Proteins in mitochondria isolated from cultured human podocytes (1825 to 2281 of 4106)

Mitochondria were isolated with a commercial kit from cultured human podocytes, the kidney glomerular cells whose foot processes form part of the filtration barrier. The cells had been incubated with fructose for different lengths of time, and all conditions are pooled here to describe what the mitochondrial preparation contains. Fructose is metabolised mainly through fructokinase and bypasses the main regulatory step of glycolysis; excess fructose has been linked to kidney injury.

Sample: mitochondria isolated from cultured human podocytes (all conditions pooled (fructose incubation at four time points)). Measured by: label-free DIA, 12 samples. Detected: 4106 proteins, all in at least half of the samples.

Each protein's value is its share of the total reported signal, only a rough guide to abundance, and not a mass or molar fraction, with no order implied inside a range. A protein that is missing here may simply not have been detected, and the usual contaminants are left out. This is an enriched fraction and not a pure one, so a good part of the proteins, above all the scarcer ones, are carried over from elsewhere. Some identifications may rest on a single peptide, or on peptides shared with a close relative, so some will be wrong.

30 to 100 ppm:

| Symbol | Protein |
| --- | --- |
| ABCA1 | Phospholipid-transporting ATPase ABCA1 |
| ABCC11 | ATP-binding cassette sub-family C member 11 |
| ACAD10 | Acyl-CoA dehydrogenase family member 10 |
| ACIN1 | Apoptotic chromatin condensation inducer in the nucleus |
| ACP2 | Lysosomal acid phosphatase |
| ACP6 | Lysophosphatidic acid phosphatase type 6 |
| ADAM15 | Disintegrin and metalloproteinase domain-containing protein 15 |
| ADAR | Double-stranded RNA-specific adenosine deaminase |
| ADPRS | ADP-ribosylhydrolase ARH3 |
| AGPAT1 | 1-acyl-sn-glycerol-3-phosphate acyltransferase alpha |
| AGPAT3 | 1-acyl-sn-glycerol-3-phosphate acyltransferase gamma |
| AGTRAP | Type-1 angiotensin II receptor-associated protein |
| AKAP12 | A-kinase anchor protein 12 |
| ALDOC | Fructose-bisphosphate aldolase C |
| ANKLE2 | Ankyrin repeat and LEM domain-containing protein 2 |
| ANKRD35 | Ankyrin repeat domain-containing protein 35 |
| ANLN | Anillin |
| ANP32B | Acidic leucine-rich nuclear phosphoprotein 32 family member B |
| AP1B1 | AP-1 complex subunit beta-1 |
| AP1M1 | AP-1 complex subunit mu-1 |
| APEX1 | DNA repair nuclease/redox regulator APEX1 |
| APLP2 | Amyloid beta precursor like protein 2 |
| APOE | Apolipoprotein E |
| ARF4 | ADP-ribosylation factor 4 |
| ARFGAP1 | ADP-ribosylation factor GTPase-activating protein 1 |
| ARHGAP1 | Rho GTPase-activating protein 1 |
| ARL1 | ADP-ribosylation factor-like protein 1 |
| ARMC1 | Armadillo repeat-containing protein 1 |
| ARMCX2 | Armadillo repeat-containing X-linked protein 2 |
| ARVCF | Splicing regulator ARVCF |
| ATL2 | Atlastin-2 |
| ATP13A3 | Polyamine-transporting ATPase 13A3 |
| ATP6V0C | V-type proton ATPase 16 kDa proteolipid subunit c |
| ATP6V1D | V-type proton ATPase subunit D |
| ATP6V1H | V-type proton ATPase subunit H |
| ATPAF1 | ATP synthase mitochondrial F1 complex assembly factor 1 |
| ATPAF2 | ATP synthase mitochondrial F1 complex assembly factor 2 |
| B4GAT1 | Beta-1,4-glucuronyltransferase 1 |
| BACC1 | BPTF-associated chromatin complex component 1 |
| BCAP29 | B-cell receptor-associated protein 29 |
| BIN3 | Bridging integrator 3 |
| BNIP1 | Vesicle transport protein SEC20 |
| BRIX1 | Ribosome biogenesis protein BRX1 homolog |
| C11orf98 | Uncharacterized protein C11orf98 |
| C8orf82 | UPF0598 protein C8orf82 |
| CACNA2D1 | Voltage-dependent calcium channel subunit alpha-2/delta-1 |
| CBR4 | 3-oxoacyl-[acyl-carrier-protein] reductase |
| CCAR1 | Cell division cycle and apoptosis regulator protein 1 |
| CCAR2 | Cell cycle and apoptosis regulator protein 2 |
| CCDC86 | Coiled-coil domain-containing protein 86 |
| CD109 | CD109 antigen |
| CDC42EP1 | Cdc42 effector protein 1 |
| CDS2 | Phosphatidate cytidylyltransferase 2 |
| CELF1 | CUGBP Elav-like family member 1 |
| CES2 | Cocaine esterase |
| CHAMP1 | Chromosome alignment-maintaining phosphoprotein 1 |
| CHCHD5 | Coiled-coil-helix-coiled-coil-helix domain-containing protein 5 |
| CHLSN | Protein cholesin |
| CHPF2 | Chondroitin sulfate glucuronyltransferase |
| CHTOP | Chromatin target of PRMT1 protein |
| CIRBP | Cold-inducible RNA-binding protein |
| CKLF | Chemokine-like factor |
| CKMT1A | Creatine kinase U-type, mitochondrial |
| CLASP2/CLASP1 | CLIP-associating protein 2 |
| CLDND1 | Claudin domain-containing protein 1 |
| CLMP | CXADR-like membrane protein |
| CMTM3 | CKLF-like MARVEL transmembrane domain-containing protein 3 |
| CMTM4 | CKLF-like MARVEL transmembrane domain-containing protein 4 |
| COASY | Bifunctional coenzyme A synthase |
| COL18A1 | Collagen alpha-1(XVIII) chain |
| COL7A1 | Collagen alpha-1(VII) chain |
| COPA | Coatomer subunit alpha |
| COQ10B | Coenzyme Q-binding protein COQ10 homolog B, mitochondrial |
| COQ3 | Ubiquinone biosynthesis O-methyltransferase, mitochondrial |
| COQ5 | 2-methoxy-6-polyprenyl-1,4-benzoquinol methylase, mitochondrial |
| COQ8B | Atypical kinase COQ8B, mitochondrial |
| CORO1B | Coronin-1B |
| COX14 | Cytochrome c oxidase assembly protein COX14 |
| CRELD1 | Protein disulfide isomerase CRELD1 |
| CROCC | Rootletin |
| CSE1L | Exportin-2 |
| CSNK1G1 | Casein kinase I isoform gamma-1 |
| CSNK2B | Casein kinase II subunit beta |
| CSPG4 | Chondroitin sulfate proteoglycan 4 |
| CTSC | Dipeptidyl peptidase 1 |
| CUX1 | Protein CASP |
| CXADR | Coxsackievirus and adenovirus receptor |
| CYBA | Cytochrome b-245 light chain |
| CYBC1 | Cytochrome b-245 chaperone 1 |
| CYFIP1/CYFIP2 | Cytoplasmic FMR1-interacting protein 1 |
| D2HGDH | D-2-hydroxyglutarate dehydrogenase, mitochondrial |
| DAAM1 | Disheveled-associated activator of morphogenesis 1 |
| DAGLB | Diacylglycerol lipase-beta |
| DBN1 | Drebrin |
| DCTN2 | Dynactin subunit 2 |
| DDX23 | Probable ATP-dependent RNA helicase DDX23 |
| DDX27 | Probable ATP-dependent RNA helicase DDX27 |
| DDX3X/DDX3Y | ATP-dependent RNA helicase DDX3X |
| DDX46 | Probable ATP-dependent RNA helicase DDX46 |
| DDX47 | Probable ATP-dependent RNA helicase DDX47 |
| DDX52 | Probable ATP-dependent RNA helicase DDX52 |
| DDX6 | Probable ATP-dependent RNA helicase DDX6 |
| DHRS2 | Dehydrogenase/reductase SDR family member 2, mitochondrial |
| DIS3 | Exosome complex exonuclease RRP44 |
| DKC1 | H/ACA ribonucleoprotein complex subunit DKC1 |
| DLG3 | Disks large homolog 3 |
| DNAJA2 | DnaJ homolog subfamily A member 2 |
| DNAJB1 | DnaJ homolog subfamily B member 1 |
| DNAJB12 | DnaJ homolog subfamily B member 12 |
| DNAJC8 | DnaJ homolog subfamily C member 8 |
| DNLZ | DNL-type zinc finger protein |
| DNM2/DNM3 | Dynamin-2 |
| DNMT1 | DNA (cytosine-5)-methyltransferase 1 |
| DOCK10/DOCK9/DOCK11 | Dedicator of cytokinesis protein 10 |
| DOCK7 | Dedicator of cytokinesis protein 7 |
| DPP4 | Dipeptidyl peptidase 4 |
| DSE | Dermatan-sulfate epimerase |
| DTNB/DTNA | Dystrobrevin beta |
| DUS2 | tRNA-dihydrouridine(20) synthase [NAD(P)+]-like |
| DYNLL1 | Dynein light chain 1, cytoplasmic |
| ECM1 | Extracellular matrix protein 1 |
| EHBP1L1 | EH domain-binding protein 1-like protein 1 |
| EHD4/EHD3 | EH domain-containing protein 4 |
| EIF2S3 | Eukaryotic translation initiation factor 2 subunit 3 |
| EIF3F | Eukaryotic translation initiation factor 3 subunit F |
| EIF4G2 | Eukaryotic translation initiation factor 4 gamma 2 |
| EMC3 | ER membrane protein complex subunit 3 |
| ENDOD1 | Endonuclease domain-containing 1 protein |
| ENG | Endoglin |
| ENY2 | Transcription and mRNA export factor ENY2 |
| EPB41L1 | Band 4.1-like protein 1 |
| EPRS1 | Bifunctional glutamate/proline--tRNA ligase |
| EPS8L2 | Epidermal growth factor receptor kinase substrate 8-like protein 2 |
| ERAP1 | Endoplasmic reticulum aminopeptidase 1 |
| ERBB2/MAP3K9/MAP3K10/… | Receptor tyrosine-protein kinase erbB-2 |
| ERICH6B | Glutamate-rich protein 6B |
| EXD2 | Exonuclease 3'-5' domain-containing protein 2 |
| EXOC3 | Exocyst complex component 3 |
| EXOC4 | Exocyst complex component 4 |
| EXT1 | Exostosin-1 |
| EXTL2 | Exostosin-like 2 |
| FASTKD1 | FAST kinase domain-containing protein 1, mitochondrial |
| FBN2 | Fibrillin-2 |
| FDPS | Farnesyl pyrophosphate synthase |
| FMC1 | Protein FMC1 homolog |
| FNBP1 | Formin-binding protein 1 |
| GFER | FAD-linked sulfhydryl oxidase ALR |
| GFRA1 | GDNF family receptor alpha-1 |
| GGCX | Vitamin K-dependent gamma-carboxylase |
| GGT7 | Glutathione hydrolase 7 |
| GHDC | GH3 domain-containing protein |
| GK/GK3 | Glycerol kinase |
| GNAI1 | Guanine nucleotide-binding protein G(i) subunit alpha-1 |
| GNG2 | Guanine nucleotide-binding protein G(I)/G(S)/G(O) subunit gamma-2 |
| GNG4 | Guanine nucleotide-binding protein G(I)/G(S)/G(O) subunit gamma-4 |
| GNL3 | Guanine nucleotide-binding protein-like 3 |
| GNS | N-acetylglucosamine-6-sulfatase |
| GOLGA5 | Golgin subfamily A member 5 |
| GPR107 | Protein GPR107 |
| GTF2I | General transcription factor II-I |
| GTPBP4 | GTP-binding protein 4 |
| GUF1 | Translation factor GUF1, mitochondrial |
| GUSB | Beta-glucuronidase |
| GXYLT1 | Glucoside xylosyltransferase 1 |
| H6PD | GDH/6PGL endoplasmic bifunctional protein |
| HDAC2 | Histone deacetylase 2 |
| HEXA | Beta-hexosaminidase subunit alpha |
| HEXB | Beta-hexosaminidase subunit beta |
| HIP1R | Huntingtin-interacting protein 1-related protein |
| HLTF | Helicase-like transcription factor |
| HNRNPA0 | Heterogeneous nuclear ribonucleoprotein A0 |
| HNRNPF | Heterogeneous nuclear ribonucleoprotein F |
| HSBP1 | Heat shock factor-binding protein 1 |
| HSD17B8 | (3R)-3-hydroxyacyl-CoA dehydrogenase |
| IGSF3 | Immunoglobulin superfamily member 3 |
| IK | Protein Red |
| IL4I1 | L-amino-acid oxidase |
| ILK | Scaffold protein ILK |
| IPO5 | Importin-5 |
| IRF2BPL | Probable E3 ubiquitin-protein ligase IRF2BPL |
| ITFG1 | T-cell immunomodulatory protein |
| ITGA1 | Integrin alpha-1 |
| JAGN1 | Protein jagunal homolog 1 |
| JUNB | Transcription factor JunB |
| KCT2 | Keratinocyte-associated transmembrane protein 2 |
| KIAA0319L | Dyslexia-associated protein KIAA0319-like protein |
| KIDINS220 | Kinase D-interacting substrate of 220 kDa |
| KIF2A | Kinesin-like protein KIF2A |
| KIF2C | Kinesin-like protein KIF2C |
| KIF4A/KIF4B | Chromosome-associated kinesin KIF4A |
| KLC1 | Kinesin light chain 1 |
| LAMB3 | Laminin subunit beta-3 |
| LAMTOR2 | Ragulator complex protein LAMTOR2 |
| LAMTOR3 | Ragulator complex protein LAMTOR3 |
| LANCL1 | Glutathione S-transferase LANCL1 |
| LEMD3 | Inner nuclear membrane protein Man1 |
| LETMD1 | LETM1 domain-containing protein 1 |
| LIG3 | DNA ligase 3 |
| LMAN2L | VIP36-like protein |
| LNPK | Endoplasmic reticulum junction formation protein lunapark |
| LPCAT1 | Lysophosphatidylcholine acyltransferase 1 |
| LRP1 | Prolow-density lipoprotein receptor-related protein 1 |
| LSG1 | Large subunit GTPase 1 homolog |
| LSM4 | U6 snRNA-associated Sm-like protein LSm4 |
| LSM8 | U6 snRNA-associated Sm-like protein LSm8 |
| MACF1 | Microtubule-actin cross-linking factor 1, isoforms 1/2/3/4/5 |
| MAGED2 | Melanoma-associated antigen D2 |
| MAGOH/MAGOHB | Protein mago nashi homolog |
| MANBAL | Protein MANBAL |
| MAP4 | Microtubule-associated protein 4 |
| MARCKSL1 | MARCKS-related protein |
| MATN2 | Matrilin-2 |
| MDH1 | Malate dehydrogenase, cytoplasmic |
| ME3 | NADP-dependent malic enzyme, mitochondrial |
| MEAK7 | MTOR-associated protein MEAK7 |
| MED8 | Mediator of RNA polymerase II transcription subunit 8 |
| MFGE8 | Lactadherin |
| MGAT4B | Alpha-1,3-mannosyl-glycoprotein 4-beta-N-acetylglucosaminyltransferase B |
| MIA2/CTAGE1 | Melanoma inhibitory activity protein 2 |
| MIF | Macrophage migration inhibitory factor |
| MIGA1 | Mitoguardin 1 |
| MINPP1 | Multiple inositol polyphosphate phosphatase 1 |
| MME | Neprilysin |
| MOCS1 | Molybdenum cofactor biosynthesis protein 1 |
| MORF4L2 | Mortality factor 4-like protein 2 |
| MPDZ | Multiple PDZ domain protein |
| MPP1 | 55 kDa erythrocyte membrane protein |
| MPV17 | Mitochondrial inner membrane protein Mpv17 |
| MRE11 | Double-strand break repair protein MRE11 |
| MRPL32 | Large ribosomal subunit protein bL32m |
| MSRA | Mitochondrial peptide methionine sulfoxide reductase |
| MTA2 | Metastasis-associated protein MTA2 |
| MTERF4 | Transcription termination factor 4, mitochondrial |
| MTFMT | Methionyl-tRNA formyltransferase, mitochondrial |
| MTFR1L | Mitochondrial fission regulator 1-like |
| MTHFD1 | C-1-tetrahydrofolate synthase, cytoplasmic |
| MTIF3 | Translation initiation factor IF-3, mitochondrial |
| MTO1 | 5-taurinomethyluridine-[tRNA] synthase subunit MTO1, mitochondrial |
| MYEF2 | Myelin expression factor 2 |
| MYLK3/MYLK2/MYLK4 | Myosin light chain kinase 3 |
| MYO1E | Unconventional myosin-Ie |
| MYORG | Myogenesis-regulating glycosidase |
| NAPA | Alpha-soluble NSF attachment protein |
| NBAS | NBAS subunit of NRZ tethering complex |
| NCOR2 | Nuclear receptor corepressor 2 |
| NDST1 | Bifunctional heparan sulfate N-deacetylase/N-sulfotransferase 1 |
| NDUFA1 | NADH dehydrogenase [ubiquinone] 1 alpha subcomplex subunit 1 |
| NDUFA11 | NADH dehydrogenase [ubiquinone] 1 alpha subcomplex subunit 11 |
| NECTIN3 | Nectin-3 |
| NEGR1 | Neuronal growth regulator 1 |
| NHERF2 | Na(+)/H(+) exchange regulatory cofactor NHE-RF2 |
| NIT2 | Omega-amidase NIT2 |
| NME3 | Nucleoside diphosphate kinase 3 |
| NMES1 | Normal mucosa of esophagus-specific gene 1 protein |
| NOC2L | Nucleolar complex protein 2 homolog |
| NPEPPS/NPEPPSL1 | Puromycin-sensitive aminopeptidase |
| NRM | Nurim |
| NUP155 | Nuclear pore complex protein Nup155 |
| NUP205 | Nuclear pore complex protein Nup205 |
| NUP214 | Nuclear pore complex protein Nup214 |
| NUP43 | Nucleoporin Nup43 |
| NUP54 | Nucleoporin p54 |
| NUP62 | Nuclear pore glycoprotein p62 |
| NUP98 | Nuclear pore complex protein Nup98-Nup96 |
| ODAD3 | Outer dynein arm-docking complex subunit 3 |
| ODF2 | Outer dense fiber protein 2 |
| OMA1 | Metalloendopeptidase OMA1, mitochondrial |
| OSGEPL1 | tRNA N6-adenosine threonylcarbamoyltransferase, mitochondrial |
| P3H1 | Prolyl 3-hydroxylase 1 |
| P3H3 | Prolyl 3-hydroxylase 3 |
| PABPC4 | Polyadenylate-binding protein 4 |
| PABPN1 | Polyadenylate-binding protein 2 |
| PACSIN2 | Protein kinase C and casein kinase substrate in neurons protein 2 |
| PAK4 | Serine/threonine-protein kinase PAK 4 |
| PALS1 | Protein PALS1 |
| PANX1 | Pannexin-1 |
| PARS2 | Probable proline--tRNA ligase, mitochondrial |
| PCBD2 | Pterin-4-alpha-carbinolamine dehydratase 2 |
| PCBP1 | Poly(rC)-binding protein 1 |
| PDLIM1 | PDZ and LIM domain protein 1 |
| PDSS1 | All trans-polyprenyl-diphosphate synthase PDSS1 |
| PDSS2 | All trans-polyprenyl-diphosphate synthase PDSS2 |
| PGAM2/PGAM1 | Phosphoglycerate mutase 2 |
| PGK1/PGK2 | Phosphoglycerate kinase 1 |
| PHLDB2 | Pleckstrin homology-like domain family B member 2 |
| PIGU | GPI-anchor transamidase component PIGU |
| PKP2 | Plakophilin-2 |
| PLCD3 | 1-phosphatidylinositol 4,5-bisphosphate phosphodiesterase delta-3 |
| PLEKHA6 | Pleckstrin homology domain-containing family A member 6 |
| PLSCR1 | Phospholipid scramblase 1 |
| PLXNA2/PLXNA3/PLXNA4/… | Plexin-A2 |
| PLXNB1 | Plexin-B1 |
| PNKD | Probable thioesterase PNKD |
| PNKP | Bifunctional polynucleotide phosphatase/kinase |
| PNPLA6 | Patatin-like phospholipase domain-containing protein 6 |
| PNPO | Pyridoxine-5'-phosphate oxidase |
| POGLUT1 | Protein O-glucosyltransferase 1 |
| POGLUT2 | Protein O-glucosyltransferase 2 |
| PPP1R12A | Protein phosphatase 1 regulatory subunit 12A |
| PPP1R13L | RelA-associated inhibitor |
| PPT1 | Palmitoyl-protein thioesterase 1 |
| PRKCD | Protein kinase C delta type |
| PRNP | Major prion protein |
| PRP4K | Serine/threonine-protein kinase PRP4 homolog |
| PRPF31 | U4/U6 small nuclear ribonucleoprotein Prp31 |
| PRR11 | Proline-rich protein 11 |
| PSMA1 | Proteasome subunit alpha type-1 |
| PTDSS2 | Phosphatidylserine synthase 2 |
| PTGR3 | Prostaglandin reductase 3 |
| PTPN14 | Tyrosine-protein phosphatase non-receptor type 14 |
| PTPN2 | Tyrosine-protein phosphatase non-receptor type 2 |
| PTPRB | Receptor-type tyrosine-protein phosphatase beta |
| PTPRG | Receptor-type tyrosine-protein phosphatase gamma |
| PUS1 | Pseudouridylate synthase 1 homolog |
| QTRT1 | Queuine tRNA-ribosyltransferase catalytic subunit 1 |
| RAB11FIP1 | Rab11 family-interacting protein 1 |
| RAB2B | Ras-related protein Rab-2B |
| RAB31 | Ras-related protein Rab-31 |
| RAB6C/RAB6D | Ras-related protein Rab-6C |
| RAC3 | Ras-related C3 botulinum toxin substrate 3 |
| RANBP2 | E3 SUMO-protein ligase RanBP2 |
| RBM10 | RNA-binding protein 10 |
| RBM12 | RNA-binding protein 12 |
| RBM17 | Splicing factor 45 |
| RBM8A | RNA-binding protein 8A |
| RDH11 | Retinol dehydrogenase 11 |
| REEP3 | Receptor expression-enhancing protein 3 |
| RFC4 | Replication factor C subunit 4 |
| RFC5 | Replication factor C subunit 5 |
| RFT1 | Man(5)GlcNAc(2)-PP-dolichol translocation protein RFT1 |
| RHBDF2 | Inactive rhomboid protein 2 |
| RHEB | GTP-binding protein Rheb |
| RNASEH1 | Ribonuclease H1 |
| RNMT | mRNA cap guanine-N(7) methyltransferase |
| RPA2 | Replication protein A 32 kDa subunit |
| RPA3 | Replication protein A 14 kDa subunit |
| RPL5 | Large ribosomal subunit protein uL18 |
| RPL7L1 | Ribosomal protein uL30-like |
| RPS12 | Small ribosomal subunit protein eS12 |
| RPS17 | Small ribosomal subunit protein eS17 |
| RPS27/RPS27L | Small ribosomal subunit protein eS27 |
| RPS28 | Small ribosomal subunit protein eS28 |
| RPS5 | Small ribosomal subunit protein uS7 |
| RPUSD3 | Mitochondrial mRNA pseudouridine synthase RPUSD3 |
| RRP1B | Ribosomal RNA processing protein 1 homolog B |
| RRS1 | Ribosome biogenesis regulatory protein homolog |
| RTRAF | RNA transcription, translation and transport factor protein |
| S100A9 | Protein S100-A9 |
| SAMHD1 | Deoxynucleoside triphosphate triphosphohydrolase SAMHD1 |
| SCD | Stearoyl-CoA desaturase |
| SEC16A | Protein transport protein Sec16A |
| SET | Protein SET |
| SF3B6 | Splicing factor 3B subunit 6 |
| SFXN4 | Sideroflexin-4 |
| SH3GLB1 | Endophilin-B1 |
| SH3GLB2 | Endophilin-B2 |
| SLC12A4 | Solute carrier family 12 member 4 |
| SLC25A23 | Mitochondrial adenyl nucleotide antiporter SLC25A23 |
| SLC25A25 | Mitochondrial adenyl nucleotide antiporter SLC25A25 |
| SLC26A6 | Solute carrier family 26 member 6 |
| SLC27A1 | Long-chain fatty acid transport protein 1 |
| SLC2A6 | Solute carrier family 2, facilitated glucose transporter member 6 |
| SLC35E1 | Solute carrier family 35 member E1 |
| SLC4A2 | Anion exchange protein 2 |
| SLC9A1 | Sodium/hydrogen exchanger 1 |
| SLFN5 | Schlafen family member 5 |
| SMARCA5/SMARCA1 | SWI/SNF-related matrix-associated actin-dependent regulator of chromatin subfamily A member 5 |
| SMARCB1 | SWI/SNF-related matrix-associated actin-dependent regulator of chromatin subfamily B member 1 |
| SMARCE1 | SWI/SNF-related matrix-associated actin-dependent regulator of chromatin subfamily E member 1 |
| SMC2 | Structural maintenance of chromosomes protein 2 |
| SNRNP200 | U5 small nuclear ribonucleoprotein 200 kDa helicase |
| SNRPB2 | U2 small nuclear ribonucleoprotein B'' |
| SNRPE | Small nuclear ribonucleoprotein E |
| SNRPG/SNRPGP15 | Small nuclear ribonucleoprotein G |
| SNX1 | Sorting nexin-1 |
| SORT1 | Sortilin |
| SRC | Proto-oncogene tyrosine-protein kinase Src |
| SRRM1 | Serine/arginine repetitive matrix protein 1 |
| SRSF10 | Serine/arginine-rich splicing factor 10 |
| SRSF11 | Serine/arginine-rich splicing factor 11 |
| SRSF5 | Serine/arginine-rich splicing factor 5 |
| SRSF9 | Serine/arginine-rich splicing factor 9 |
| ST3GAL1 | CMP-N-acetylneuraminate-beta-galactosamide-alpha-2,3-sialyltransferase 1 |
| ST3GAL2 | CMP-N-acetylneuraminate-beta-galactosamide-alpha-2,3-sialyltransferase 2 |
| STAG2 | Cohesin subunit SA-2 |
| STAT1 | Signal transducer and activator of transcription 1-alpha/beta |
| STEAP3 | Metalloreductase STEAP3 |
| STRIP1 | Striatin-interacting protein 1 |
| STS | Steryl-sulfatase |
| STUB1 | E3 ubiquitin-protein ligase CHIP |
| STX10 | Syntaxin-10 |
| STX6 | Syntaxin-6 |
| STX8 | Syntaxin-8 |
| STXBP1 | Syntaxin-binding protein 1 |
| SUMF2 | Inactive C-alpha-formylglycine-generating enzyme 2 |
| SYNE2 | Nesprin-2 |
| SYNGR1 | Synaptogyrin-1 |
| SYS1 | Protein SYS1 homolog |
| TAF15 | TATA-binding protein-associated factor 2N |
| TAGLN2 | Transgelin-2 |
| TBL2 | Transducin beta-like protein 2 |
| THNSL1 | Threonine synthase-like 1 |
| THSD1 | Thrombospondin type-1 domain-containing protein 1 |
| THYN1 | Thymocyte nuclear protein 1 |
| TIA1/TIAL1 | Cytotoxic granule associated RNA binding protein TIA1 |
| TIMM17B | Mitochondrial import inner membrane translocase subunit Tim17-B |
| TK2 | Thymidine kinase 2, mitochondrial |
| TMED7 | Transmembrane emp24 domain-containing protein 7 |
| TMEM115 | Transmembrane protein 115 |
| TMEM192 | Transmembrane protein 192 |
| TMEM256 | Transmembrane protein 256 |
| TMEM68 | DGAT1/2-independent enzyme synthesizing storage lipids |
| TMEM9 | Proton-transporting V-type ATPase complex assembly regulator TMEM9 |
| TMTC3 | Protein O-mannosyl-transferase TMTC3 |
| TMUB1 | Transmembrane and ubiquitin-like domain-containing protein 1 |
| TMUB2 | Transmembrane and ubiquitin-like domain-containing protein 2 |
| TMX4 | Thioredoxin-related transmembrane protein 4 |
| TNFAIP1/KCTD13/KCTD10 | BTB/POZ domain-containing adapter for CUL3-mediated RhoA degradation protein 2 |
| TNFAIP2 | Tumor necrosis factor alpha-induced protein 2 |
| TNFRSF10B | Tumor necrosis factor receptor superfamily member 10B |
| TOMM7 | Mitochondrial import receptor subunit TOM7 homolog |
| TOP2B | DNA topoisomerase 2-beta |
| TOP3A | DNA topoisomerase 3-alpha |
| TOR1A | Torsin-1A |
| TPST1 | Protein-tyrosine sulfotransferase 1 |
| TRIOBP | TRIO and F-actin-binding protein |
| TRIQK | Triple QxxK/R motif-containing protein |
| TRNT1 | CCA tRNA nucleotidyltransferase 1, mitochondrial |
| TRUB2 | Pseudouridylate synthase TRUB2, mitochondrial |
| TSPAN14 | Tetraspanin-14 |
| TSPAN31/TSPAN13 | Tetraspanin-31 |
| TTC13 | Tetratricopeptide repeat protein 13 |
| TTN | Titin |
| TUBB2A/TUBB2B | Tubulin beta-2A chain |
| TWSG1 | Twisted gastrulation protein homolog 1 |
| TXN | Thioredoxin |
| UBAC2 | Ubiquitin-associated domain-containing protein 2 |
| UBE2G2 | Ubiquitin-conjugating enzyme E2 G2 |
| UBE2I | SUMO-conjugating enzyme UBC9 |
| UBE2J1 | Ubiquitin-conjugating enzyme E2 J1 |
| UBQLN1 | Ubiquilin-1 |
| UBTF | Nucleolar transcription factor 1 |
| UGCG | Ceramide glucosyltransferase |
| UNG | Uracil-DNA glycosylase |
| USP39 | Ubiquitin carboxyl-terminal hydrolase 39 |
| UXS1 | UDP-glucuronic acid decarboxylase 1 |
| VCP | Transitional endoplasmic reticulum ATPase |
| VKORC1L1 | Vitamin K epoxide reductase complex subunit 1-like protein 1 |
| VMA22 | Vacuolar ATPase assembly protein VMA22 |
| VPS13A | Intermembrane lipid transfer protein VPS13A |
| VPS45 | Vacuolar protein sorting-associated protein 45 |
| VPS4A | Vacuolar protein sorting-associated protein 4A |
| YBX3/YBX1/YBX2 | Y-box-binding protein 3 |
| YIF1B | Protein YIF1B |
| YIPF5 | Protein YIPF5 |
| YIPF6 | Protein YIPF6 |
| YLPM1 | YLP motif-containing protein 1 |